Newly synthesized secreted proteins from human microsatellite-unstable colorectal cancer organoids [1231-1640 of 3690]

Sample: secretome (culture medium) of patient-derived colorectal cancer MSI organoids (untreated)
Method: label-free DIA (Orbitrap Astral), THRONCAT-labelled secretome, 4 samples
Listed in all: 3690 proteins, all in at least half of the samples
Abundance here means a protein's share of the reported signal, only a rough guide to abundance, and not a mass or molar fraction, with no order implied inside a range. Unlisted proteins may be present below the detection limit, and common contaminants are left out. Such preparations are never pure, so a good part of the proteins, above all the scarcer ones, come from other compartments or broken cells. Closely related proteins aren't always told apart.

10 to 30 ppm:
Very long-chain specific acyl-CoA dehydrogenase, mitochondrial (ACADVL) [P49748]
Cytoplasmic aconitate hydratase (ACO1) [P21399]
Cytosolic acyl coenzyme A thioester hydrolase (ACOT7) [O00154]
Lysophosphatidic acid phosphatase type 6 (ACP6) [Q9NPH0]
Actin-related protein 3 (ACTR3) [P61158]
Disintegrin and metalloproteinase domain-containing protein 19 (ADAM19) [Q9H013]
Disintegrin and metalloproteinase domain-containing protein 22 (ADAM22) [Q9P0K1]
A disintegrin and metalloproteinase with thrombospondin motifs 1 (ADAMTS1) [Q9UHI8]
A disintegrin and metalloproteinase with thrombospondin motifs 15 (ADAMTS15) [Q8TE58]
Adhesion G protein-coupled receptor L1 (ADGRL1) [O94910]
Adenosine kinase (ADK) [P55263]
ADP-ribosylhydrolase ARH3 (ADPRS) [Q9NX46]
Afadin (AFDN) [P55196]
Apoptosis-inducing factor 1, mitochondrial (AIFM1) [O95831]
Adenylate kinase isoenzyme 1 (AK1) [P00568]
Aldo-keto reductase family 1 member C3 (AKR1C3/AKR1C1) [P42330]
Aflatoxin B1 aldehyde reductase member 2 (AKR7A2) [O43488]
Delta-aminolevulinic acid dehydratase (ALAD) [P13716]
Aldehyde dehydrogenase family 3 member A2 (ALDH3A2) [P51648]
Annexin A11 (ANXA11) [P50995]
Annexin A3 (ANXA3) [P12429]
AP-2 complex subunit alpha-1 (AP2A1) [O95782]
AP-2 complex subunit beta (AP2B1) [P63010]
DNA repair nuclease/redox regulator APEX1 (APEX1) [P27695]
Apolipoprotein E (APOE) [P02649]
Apolipoprotein L1 (APOL1) [O14791]
Actin-related protein 2/3 complex subunit 1B (ARPC1B) [O15143]
Actin-related protein 2/3 complex subunit 5 (ARPC5) [O15511]
Argininosuccinate lyase (ASL) [P04424]
Ataxin-2-like protein (ATXN2L) [Q8WWM7]
BAG family molecular chaperone regulator 2 (BAG2) [O95816]
BAG family molecular chaperone regulator 3 (BAG3) [O95817]
BAR/IMD domain-containing adapter protein 2-like 1 (BAIAP2L1) [Q9UHR4]
B-cell receptor-associated protein 31 (BCAP31) [P51572]
Bcl-2-associated transcription factor 1 (BCLAF1) [Q9NYF8]
Baculoviral IAP repeat-containing protein 2 (BIRC2) [Q13490]
BolA-like protein 2 (BOLA2) [Q9H3K6]
BPI fold-containing family A member 1 (BPIFA1) [Q9NP55]
Golgi-resident adenosine 3',5'-bisphosphate 3'-phosphatase (BPNT2) [Q9NX62]
eIF5-mimic protein 2 (BZW1) [Q7L1Q6]
VWFA and cache domain-containing protein 1 (CACHD1) [Q5VU97]
Calcitonin gene-related peptide 2 (CALCB) [P10092]
Calcium/calmodulin-dependent protein kinase type II subunit delta (CAMK2D) [Q13557]
Calpain-2 catalytic subunit (CAPN2) [P17655]
Calpain small subunit 1 (CAPNS1) [P04632]
Peripheral plasma membrane protein CASK (CASK) [O14936]
Caspase-3 (CASP3) [P42574]
Caspase-6 (CASP6) [P55212]
Coiled-coil domain-containing protein 124 (CCDC124) [Q96CT7]
Coiled-coil domain-containing protein 18 (CCDC18) [Q5T9S5]
Coiled-coil domain-containing protein 25 (CCDC25) [Q86WR0]
C-C motif chemokine 5 (CCL5) [P13501]
T-complex protein 1 subunit gamma (CCT3) [P49368]
T-complex protein 1 subunit eta (CCT7) [Q99832]
CD276 antigen (CD276) [Q5ZPR3]
HLA class II histocompatibility antigen gamma chain (CD74) [P04233]
Cell adhesion molecule CEACAM6 (CEACAM6) [P40199]
Centrosomal protein of 170 kDa (CEP170) [Q5SW79]
Charged multivesicular body protein 4b (CHMP4B) [Q9H444]
Cartilage intermediate layer protein 2 (CILP2) [Q8IUL8]
Cytoskeleton-associated protein 4 (CKAP4) [Q07065]
Methylosome subunit pICln (CLNS1A) [P54105]
Mitochondrial disaggregase (CLPB) [Q9H078]
UMP-CMP kinase (CMPK1) [P30085]
Cytochrome c oxidase assembly factor 4 homolog, mitochondrial (COA4) [Q9NYJ1]
Coatomer subunit gamma-1 (COPG1) [Q9Y678]
COP9 signalosome complex subunit 4 (COPS4) [Q9BT78]
Coronin-1A (CORO1A) [P31146]
Cytochrome c oxidase subunit 4 isoform 1, mitochondrial (COX4I1) [P13073]
Cytochrome c oxidase subunit 5B, mitochondrial (COX5B) [P10606]
Carboxypeptidase D (CPD) [O75976]
Cleavage and polyadenylation specificity factor subunit 3 (CPSF3) [Q9UKF6]
Chondroitin sulfate proteoglycan 4 (CSPG4) [Q6UVK1]
Cleavage stimulation factor subunit 2 (CSTF2) [P33240]
Cullin-1 (CUL1) [Q13616]
Interleukin-8 (CXCL8) [P10145]
C-X-C motif chemokine 9 (CXCL9) [Q07325]
CYFIP-related Rac1 interactor B (CYRIB) [Q9NUQ9]
Discoidin, CUB and LCCL domain-containing protein 2 (DCBLD2) [Q96PD2]
ATP-dependent RNA helicase DDX3X (DDX3X/DDX3Y) [O00571]
2,4-dienoyl-CoA reductase [(3E)-enoyl-CoA-producing], mitochondrial (DECR1) [Q16698]
ATP-dependent RNA helicase DHX15 (DHX15) [O43143]
H/ACA ribonucleoprotein complex subunit DKC1 (DKC1) [O60832]
DnaJ homolog subfamily B member 9 (DNAJB9) [Q9UBS3]
DnaJ homolog subfamily C member 3 (DNAJC3) [Q13217]
DnaJ homolog subfamily C member 7 (DNAJC7) [Q99615]
DnaJ homolog subfamily C member 9 (DNAJC9) [Q8WXX5]
Dipeptidase 1 (DPEP1) [P16444]
Dipeptidyl peptidase 2 (DPP7) [Q9UHL4]
Dual specificity protein phosphatase 14 (DUSP14) [O95147]
Cytoplasmic dynein 1 heavy chain 1 (DYNC1H1) [Q14204]
Cytoplasmic dynein 1 intermediate chain 2 (DYNC1I2) [Q13409]
Dynein light chain 1, cytoplasmic (DYNLL1) [P63167]
Delta(3,5)-Delta(2,4)-dienoyl-CoA isomerase, mitochondrial (ECH1) [Q13011]
Endothelin-1 (EDN1) [P05305]
EF-hand domain-containing protein D2 (EFHD2) [Q96C19]
Ephrin-A5 (EFNA5) [P52803]
Eukaryotic translation initiation factor 2A (EIF2A) [Q9BY44]
Interferon-induced, double-stranded RNA-activated protein kinase (EIF2AK2) [P19525]
Eukaryotic translation initiation factor 3 subunit D (EIF3D) [O15371]
Eukaryotic initiation factor 4A-III (EIF4A3) [P38919]
Eukaryotic translation initiation factor 4H (EIF4H) [Q15056]
Eukaryotic translation initiation factor 5 (EIF5) [P55010]
Eukaryotic translation initiation factor 5B (EIF5B) [O60841]
Emerin (EMD) [P50402]
Echinoderm microtubule-associated protein-like 2 (EML2) [O95834]
Echinoderm microtubule-associated protein-like 4 (EML4) [Q9HC35]
Endoglin (ENG) [P17813]
Gamma-enolase (ENO2) [P09104]
Enolase-phosphatase E1 (ENOPH1) [Q9UHY7]
Ephrin type-B receptor 6 (EPHB6) [O15197]
Endoplasmic reticulum aminopeptidase 1 (ERAP1) [Q9NZ08]
Exostosin-like 2 (EXTL2) [Q9UBQ6]
Coagulation factor X (F10) [P00742]
Protein FAM234A (FAM234A) [Q9H0X4]
Fibulin-1 (FBLN1) [P23142]
Fructose-1,6-bisphosphatase 1 (FBP1) [P09467]
Peptidyl-prolyl cis-trans isomerase FKBP9 (FKBP9) [O95302]
N-acetylgalactosamine-6-sulfatase (GALNS) [P34059]
Glycine--tRNA ligase (GARS1) [P41250]
Glutamate--cysteine ligase catalytic subunit (GCLC) [P48506]
Glutamine--fructose-6-phosphate aminotransferase [isomerizing] 1 (GFPT1) [Q06210]
PDZ domain-containing protein GIPC1 (GIPC1) [O14908]
GDP-mannose 4,6 dehydratase (GMDS) [O60547]
Protein GOLM2 (GOLM2) [Q6P4E1]
Gephyrin (GPHN) [Q9NQX3]
Alanine aminotransferase 1 (GPT) [P24298]
GrpE protein homolog 1, mitochondrial (GRPEL1) [Q9HAV7]
Glutathione S-transferase kappa 1 (GSTK1) [Q9Y2Q3]
Glucoside xylosyltransferase 1 (GXYLT1) [Q4G148]
Glycogenin-1 (GYG1) [P46976]
Host cell factor 1 (HCFC1) [P51610]
Vigilin (HDLBP) [Q00341]
Heme-binding protein 2 (HEBP2) [Q9Y5Z4]
Porphobilinogen deaminase (HMBS) [P08397]
Heterogeneous nuclear ribonucleoprotein L (HNRNPL) [P14866]
Heterogeneous nuclear ribonucleoprotein M (HNRNPM) [P52272]
Heparan sulfate glucosamine 3-O-sulfotransferase 1 (HS3ST1) [O14792]
Heparan-sulfate 6-O-sulfotransferase 2 (HS6ST2) [Q96MM7]
Heat shock factor-binding protein 1 (HSBP1) [O75506]
E3 ubiquitin-protein ligase HUWE1 (HUWE1) [Q7Z6Z7]
Interferon alpha/beta receptor 2 (IFNAR2) [P48551]
Interleukin-1 receptor antagonist protein (IL1RN) [P18510]
Interleukin-27 receptor subunit alpha (IL27RA) [Q6UWB1]
Importin-5 (IPO5) [O00410]
IST1 homolog (IST1) [P53990]
Integral membrane protein 2C (ITM2C) [Q9NQX7]
Protein jagged-2 (JAG2) [Q9Y219]
Lysine--tRNA ligase (KARS1) [Q15046]
Keratin, type II cytoskeletal 7 (KRT7) [P08729]
Endoribonuclease LACTB2 (LACTB2) [Q53H82]
Ragulator complex protein LAMTOR3 (LAMTOR3) [Q9UHA4]
La-related protein 1 (LARP1) [Q6PKG0]
Plastin-2 (LCP1) [P13796]
Galectin-1 (LGALS1) [P09382]
Protein lin-7 homolog C (LIN7C/LIN7A) [Q9NUP9]
Lamin-B2 (LMNB2) [Q03252]
Protein-lysine 6-oxidase (LOX) [P28300]
Lysyl oxidase homolog 2 (LOXL2) [Q9Y4K0]
Low-density lipoprotein receptor-related protein 11 (LRP11) [Q86VZ4]
Low-density lipoprotein receptor-related protein 6 (LRP6) [O75581]
Alpha-2-macroglobulin receptor-associated protein (LRPAP1) [P30533]
U6 snRNA-associated Sm-like protein LSm4 (LSM4) [Q9Y4Z0]
U6 snRNA-associated Sm-like protein LSm7 (LSM7) [Q9UK45]
U6 snRNA-associated Sm-like protein LSm8 (LSM8) [O95777]
Lumican (LUM) [P51884]
Latexin (LXN) [Q9BS40]
Lymphocyte antigen 6D (LY6D) [Q14210]
Lymphocyte antigen 75 (LY75) [O60449]
MANSC domain-containing protein 1 (MANSC1) [Q9H8J5]
Microtubule-associated protein 4 (MAP4) [P27816]
MARCKS-related protein (MARCKSL1) [P49006]
Muscleblind-like protein 2 (MBNL2/MBNL1) [Q5VZF2]
DNA replication licensing factor MCM4 (MCM4) [P33991]
Migration and invasion enhancer 1 (MIEN1) [Q9BRT3]
Moesin (MSN) [P26038]
Hepatocyte growth factor-like protein (MST1) [P26927]
Diphosphomevalonate decarboxylase (MVD) [P53602]
MYG1 exonuclease (MYG1) [Q9HB07]
Alpha-N-acetylgalactosaminidase (NAGA) [P17050]
Protein NDRG2 (NDRG2) [Q9UN36]
Ubiquitin-like protein NEDD8 (NEDD8) [Q15843]
Protein kinase C-binding protein NELL2 (NELL2) [Q99435]
Sialidase-2 (NEU2) [Q9Y3R4]
Protein Niban 2 (NIBAN2) [Q96TA1]
Neuromedin-B (NMB) [P08949]
Nucleolar and coiled-body phosphoprotein 1 (NOLC1) [Q14978]
Neurogenic locus notch homolog protein 1 (NOTCH1) [P46531]
Neurogenic locus notch homolog protein 2 (NOTCH2) [Q04721]
NAD(P)H dehydrogenase [quinone] 1 (NQO1) [P15559]
5'-nucleotidase domain-containing protein 1 (NT5DC1) [Q5TFE4]
5'-nucleotidase (NT5E) [P21589]
ADP-ribose pyrophosphatase, mitochondrial (NUDT9) [Q9BW91]
Ornithine transcarbamylase, mitochondrial (OTC) [P00480]
Platelet-activating factor acetylhydrolase IB subunit alpha1 (PAFAH1B3) [Q15102]
Protein PBDC1 (PBDC1) [Q9BVG4]
PEST proteolytic signal-containing nuclear protein (PCNP) [Q8WW12]
Neuroendocrine convertase 1 (PCSK1) [P29120]
Prenylcysteine oxidase 1 (PCYOX1) [Q9UHG3]
28 kDa heat- and acid-stable phosphoprotein (PDAP1) [Q13442]
Prefoldin subunit 6 (PFDN6) [O15212]
Prohibitin-2 (PHB2) [Q99623]
14 kDa phosphohistidine phosphatase (PHPT1) [Q9NRX4]
Phosphatidylinositol-binding clathrin assembly protein (PICALM) [Q13492]
Pirin (PIR) [O00625]
Plakophilin-3 (PKP3) [Q9Y446]
Tissue-type plasminogen activator (PLAT) [P00750]
N-fatty-acyl-amino acid synthase/hydrolase PM20D1 (PM20D1) [Q6GTS8]
Serum paraoxonase/lactonase 3 (PON3) [Q15166]
Peptidyl-prolyl cis-trans isomerase H (PPIH) [O43447]
Protein phosphatase methylesterase 1 (PPME1) [Q9Y570]
Serine/threonine-protein phosphatase PP1-beta catalytic subunit (PPP1CB) [P62140]
Protein phosphatase 1 regulatory subunit 7 (PPP1R7) [Q15435]
Serine/threonine-protein phosphatase 2A 55 kDa regulatory subunit B alpha isoform (PPP2R2A) [P63151]
Serine/threonine-protein phosphatase 5 (PPP5C) [P53041]
Prominin-1 (PROM1) [O43490]
Pre-mRNA-processing-splicing factor 8 (PRPF8) [Q6P2Q9]
Protein PRRC1 (PRRC1) [Q96M27]
Proteasome subunit beta type-9 (PSMB9) [P28065]
26S proteasome regulatory subunit 6A (PSMC3) [P17980]
26S proteasome non-ATPase regulatory subunit 2 (PSMD2) [Q13200]
26S proteasome non-ATPase regulatory subunit 4 (PSMD4) [P55036]
Proteasome assembly chaperone 1 (PSMG1) [O95456]
Receptor-type tyrosine-protein phosphatase eta (PTPRJ) [Q12913]
Apoptosis-associated speck-like protein containing a CARD (PYCARD) [Q9ULZ3]
Dihydropteridine reductase (QDPR) [P09417]
Nicotinate-nucleotide pyrophosphorylase [carboxylating] (QPRT) [Q15274]
Ras-related protein Rab-14 (RAB14) [P61106]
Ras-related protein Rab-18 (RAB18) [Q9NP72]
Ras-related protein Rab-2A (RAB2A/RAB2B) [P61019]
Ras-related C3 botulinum toxin substrate 1 (RAC1) [P63000]
Ras-related protein Rap-1A (RAP1A/RAP1B) [P62834]
Ribonuclease 7 (RNASE7) [Q9H1E1]
E3 ubiquitin-protein ligase RNF149 (RNF149) [Q8NC42]
Rho-associated protein kinase 2 (ROCK2) [O75116]
Large ribosomal subunit protein uL13 (RPL13A/RPL13AP3) [P40429]
Large ribosomal subunit protein eL15 (RPL15) [P61313]
Large ribosomal subunit protein uL14 (RPL23) [P62829]
Large ribosomal subunit protein uL15 (RPL27A) [P46776]
Large ribosomal subunit protein uL3 (RPL3) [P39023]
Large ribosomal subunit protein eL32 (RPL32) [P62910]
Large ribosomal subunit protein uL30 (RPL7) [P18124]
Large ribosomal subunit protein uL2 (RPL8) [P62917]
Dolichyl-diphosphooligosaccharide--protein glycosyltransferase subunit 2 (RPN2) [P04844]
Small ribosomal subunit protein uS11 (RPS14) [P62263]
Small ribosomal subunit protein eS24 (RPS24) [P62847]
Small ribosomal subunit protein eS25 (RPS25) [P62851]
Small ribosomal subunit protein eS7 (RPS7) [P62081]
Ribosome-binding protein 1 (RRBP1) [Q9P2E9]
RNA transcription, translation and transport factor protein (RTRAF) [Q9Y224]
Protein S100-A4 (S100A4) [P26447]
Serine--tRNA ligase, cytoplasmic (SARS1) [P49591]
Ribosome maturation protein SBDS (SBDS) [Q9Y3A5]
Secretoglobin family 1D member 1 (SCGB1D1) [O95968]
Epidermal retinol dehydrogenase 2 (SDR16C5) [Q8N3Y7]
Protein SEC13 homolog (SEC13) [P55735]
Septin-9 (SEPTIN9) [Q9UHD8]
Plasma serine protease inhibitor (SERPINA5) [P05154]
Serpin B13 (SERPINB13) [Q9UIV8]
Serpin B9 (SERPINB9) [P50453]
Plasma protease C1 inhibitor (SERPING1) [P05155]
SH3 domain-containing kinase-binding protein 1 (SH3KBP1) [Q96B97]
Solute carrier family 12 member 2 (SLC12A2) [P55011]
Solute carrier family 25 member 3 (SLC25A3) [Q00325]
Kanadaptin (SLC4A1AP) [Q9BWU0]
STE20-like serine/threonine-protein kinase (SLK) [Q9H2G2]
Cyclic GMP-AMP phosphodiesterase SMPDL3A (SMPDL3A) [Q92484]
U5 small nuclear ribonucleoprotein 200 kDa helicase (SNRNP200) [O75643]
SREBP regulating gene protein (SPRING1) [Q9H741]
Signal recognition particle 14 kDa protein (SRP14) [P37108]
Serine/arginine repetitive matrix protein 1 (SRRM1) [Q8IYB3]
Serine/arginine-rich splicing factor 7 (SRSF7) [Q16629]
Serine/arginine-rich splicing factor 9 (SRSF9) [Q13242]
Single-stranded DNA-binding protein, mitochondrial (SSBP1) [Q04837]
Translocon-associated protein subunit delta (SSR4) [P51571]
Signal transducing adapter molecule 1 (STAM) [Q92783]
STAM-binding protein (STAMBP) [O95630]
Stanniocalcin-1 (STC1) [P52823]
Spermatid perinuclear RNA-binding protein (STRBP) [Q96SI9]
Inactive C-alpha-formylglycine-generating enzyme 2 (SUMF2) [Q8NBJ7]
Synaptophysin-like protein 1 (SYPL1) [Q16563]
Tumor-associated calcium signal transducer 2 (TACSTD2) [P09758]
TAR DNA-binding protein 43 (TARDBP) [Q13148]
Threonine--tRNA ligase 1, cytoplasmic (TARS1) [P26639]
Tubulin-folding cofactor B (TBCB) [Q99426]
Transcription elongation regulator 1 (TCERG1) [O14776]
T-complex protein 1 subunit alpha (TCP1) [P17987]
Telomeric repeat-binding factor 2-interacting protein 1 (TERF2IP) [Q9NYB0]
Testin (TES) [Q9UGI8]
Trans-Golgi network integral membrane protein 2 (TGOLN2) [O43493]
Nucleolysin TIAR (TIAL1) [Q01085]
Transmembrane emp24 domain-containing protein 10 (TMED10) [P49755]
Transmembrane protein 43 (TMEM43) [Q9BTV4]
Tenascin (TNC) [P24821]
Tumor necrosis factor receptor superfamily member 6B (TNFRSF6B) [O95407]
Tumor necrosis factor ligand superfamily member 15 (TNFSF15) [O95150]
DNA topoisomerase 2-alpha (TOP2A) [P11388]
Tumor protein D53 (TPD52L1) [Q16890]
Tropomyosin alpha-4 chain (TPM4) [P67936]
Nucleoprotein TPR (TPR) [P12270]
Transformer-2 protein homolog beta (TRA2B) [P62995]
Metalloprotease TIKI1 (TRABD2A) [Q86V40]
E3 ubiquitin/ISG15 ligase TRIM25 (TRIM25) [Q14258]
Transcription intermediary factor 1-beta (TRIM28) [Q13263]
Tumor susceptibility gene 101 protein (TSG101) [Q99816]
Tsukushi (TSKU) [Q8WUA8]
Translin-associated protein X (TSNAX) [Q99598]
Elongation factor Tu, mitochondrial (TUFM) [P49411]
Twinfilin-2 (TWF2) [Q6IBS0]
Ubiquitin-conjugating enzyme E2 A (UBE2A) [P49459]
Ubiquitin-conjugating enzyme E2 C (UBE2C) [O00762]
NEDD8-conjugating enzyme Ubc12 (UBE2M) [P61081]
UDP-glucose 6-dehydrogenase (UGDH) [O60701]
UDP-glucose:glycoprotein glucosyltransferase 1 (UGGT1) [Q9NYU2]
UTP--glucose-1-phosphate uridylyltransferase (UGP2) [Q16851]
Cytochrome b-c1 complex subunit 1, mitochondrial (UQCRC1) [P31930]
Ubiquitin carboxyl-terminal hydrolase 14 (USP14) [P54578]
Ubiquitin carboxyl-terminal hydrolase 7 (USP7) [Q93009]
Vesicle-associated membrane protein-associated protein A (VAPA) [Q9P0L0]
Synaptic vesicle membrane protein VAT-1 homolog (VAT1) [Q99536]
Versican core protein (VCAN) [P13611]
Non-selective voltage-gated ion channel VDAC3 (VDAC3) [Q9Y277]
Vacuolar protein sorting-associated protein 26A (VPS26A) [O75436]
Vacuolar protein sorting-associated protein 29 (VPS29) [Q9UBQ0]
Vacuolar protein sorting-associated protein 35 (VPS35) [Q96QK1]
Visinin-like protein 1 (VSNL1) [P62760]
Vacuolar protein sorting-associated protein VTA1 homolog (VTA1) [Q9NP79]
WW domain-binding protein 2 (WBP2) [Q969T9]
Methylosome protein WDR77 (WDR77) [Q9BQA1]
Xylosyltransferase 1 (XYLT1) [Q86Y38]
Tyrosine--tRNA ligase, cytoplasmic (YARS1) [P54577]
Y-box-binding protein 3 (YBX3) [P16989]
YTH domain-containing family protein 2 (YTHDF2) [Q9Y5A9]
Zyxin (ZYX) [Q15942]

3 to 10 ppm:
3-ketoacyl-CoA thiolase, peroxisomal (ACAA1) [P09110]
Peroxisomal acyl-coenzyme A oxidase 1 (ACOX1) [Q15067]
Angiotensinogen (AGT) [P01019]
Adipocyte plasma membrane-associated protein (APMAP) [Q9HDC9]
Cyclic AMP-dependent transcription factor ATF-6 beta (ATF6B) [Q99941]
Copper transport protein ATOX1 (ATOX1) [O00244]
Beta-secretase 2 (BACE2) [Q9Y5Z0]
BPI fold-containing family B member 1 (BPIFB1) [Q8TDL5]
Coiled-coil domain-containing protein 112 (CCDC112) [Q8NEF3]
CD302 antigen (CD302) [Q8IX05]
CD9 antigen (CD9) [P21926]
Cofilin-2 (CFL2) [Q9Y281]
Cytoskeleton-associated protein 5 (CKAP5) [Q14008]
Collagen alpha-2(IV) chain (COL4A2) [P08572]
Ceruloplasmin (CP) [P00450]
Cystathionine gamma-lyase (CTH) [P32929]
Nucleolar RNA helicase 2 (DDX21) [Q9NR30]
Delta-like protein 1 (DLL1) [O00548]
DnaJ homolog subfamily C member 10 (DNAJC10) [Q8IXB1]
Deoxyribonuclease-1-like 2 (DNASE1L2) [Q92874]
Protein dpy-30 homolog (DPY30) [Q9C005]
Enoyl-CoA hydratase, mitochondrial (ECHS1) [P30084]
Eukaryotic translation initiation factor 2 subunit 2 (EIF2S2) [P20042]
Eukaryotic translation initiation factor 3 subunit A (EIF3A) [Q14152]
Epidermal growth factor receptor kinase substrate 8-like protein 1 (EPS8L1) [Q8TE68]
Receptor tyrosine-protein kinase erbB-2 (ERBB2) [P04626]
Endoplasmic reticulum lectin 1 (ERLEC1) [Q96DZ1]
Extended synaptotagmin-1 (ESYT1) [Q9BSJ8]
Fibroblast growth factor 19 (FGF19) [O95750]
Ferritin light chain (FTL) [P02792]
GDP-L-fucose synthase (GFUS) [Q13630]
Glutamate dehydrogenase 1, mitochondrial (GLUD1) [P00367]
Phospholipid hydroperoxide glutathione peroxidase GPX4 (GPX4) [P36969]
Transcription initiation factor IIA subunit 1 (GTF2A1) [P52655]
Hippocalcin-like protein 1 (HPCAL1/HPCA) [P37235]
Heat shock 70 kDa protein 4L (HSPA4L) [O95757]
Isocitrate dehydrogenase [NADP], mitochondrial (IDH2) [P48735]
Potassium voltage-gated channel subfamily E member 3 (KCNE3) [Q9Y6H6]
Importin subunit alpha-4 (KPNA3) [O00505]
Lysosomal alpha-mannosidase (MAN2B1) [O00754]
Matrin-3 (MATR3) [P43243]
Metastasis-associated protein MTA2 (MTA2) [O94776]
Protein LYRIC (MTDH) [Q86UE4]
Nuclear protein localization protein 4 homolog (NPLOC4) [Q8TAT6]
Prolyl 3-hydroxylase 1 (P3H1) [Q32P28]
Procollagen C-endopeptidase enhancer 1 (PCOLCE) [Q15113]
Phosphoribosylformylglycinamidine synthase (PFAS) [O15067]
Profilin-2 (PFN2) [P35080]
Peptidyl-prolyl cis-trans isomerase NIMA-interacting 4 (PIN4) [Q9Y237]
Cytosolic phospholipase A2 beta (PLA2G4B) [P0C869]
Peptidyl-prolyl cis-trans isomerase D (PPID) [Q08752]
Serine/threonine-protein phosphatase 4 catalytic subunit (PPP4C) [P60510]
26S proteasome non-ATPase regulatory subunit 14 (PSMD14) [O00487]
26S proteasome non-ATPase regulatory subunit 8 (PSMD8) [P48556]
26S proteasome non-ATPase regulatory subunit 9 (PSMD9) [O00233]
Transcriptional activator protein Pur-alpha (PURA) [Q00577]
Ras-related protein Rab-1B (RAB1B) [Q9H0U4]
Arginine--tRNA ligase, cytoplasmic (RARS1) [P54136]
RNA-binding protein 8A (RBM8A) [Q9Y5S9]
Ribonuclease H2 subunit A (RNASEH2A) [O75792]
Ribonucleoside-diphosphate reductase subunit M2 B (RRM2B) [Q7LG56]
Semaphorin-7A (SEMA7A) [O75326]
U5 small nuclear ribonucleoprotein 40 kDa protein (SNRNP40) [Q96DI7]
Sorting nexin-12 (SNX12) [Q9UMY4]
Tubulin-specific chaperone C (TBCC) [Q15814]
Very-long-chain enoyl-CoA reductase (TECR) [Q9NZ01]
Thyroid hormone receptor-associated protein 3 (THRAP3) [Q9Y2W1]
Fructose-2,6-bisphosphatase TIGAR (TIGAR) [Q9NQ88]
Mitochondrial import inner membrane translocase subunit Tim13 (TIMM13) [Q9Y5L4]
Mitochondrial import inner membrane translocase subunit Tim8 B (TIMM8B) [Q9Y5J9]
Triokinase/FMN cyclase (TKFC) [Q3LXA3]
182 kDa tankyrase-1-binding protein (TNKS1BP1) [Q9C0C2]
TOM1-like protein 1 (TOM1L1) [O75674]
Trafficking protein particle complex subunit 3 (TRAPPC3) [O43617]
Ubiquitin-conjugating enzyme E2 T (UBE2T) [Q9NPD8]
Ribosome biogenesis protein WDR12 (WDR12) [Q9GZL7]